## APZ42_026487 Polyadenylate-binding protein in Daphnia magna

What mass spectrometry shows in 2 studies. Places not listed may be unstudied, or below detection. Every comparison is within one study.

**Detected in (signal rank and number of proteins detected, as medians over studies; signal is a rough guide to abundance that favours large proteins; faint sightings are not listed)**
• gut: no. 220 of 5000 (1 study)
• whole organism: no. 150 of 2300 (1 study)
• whole body: no. 400 of 4400 (1 study)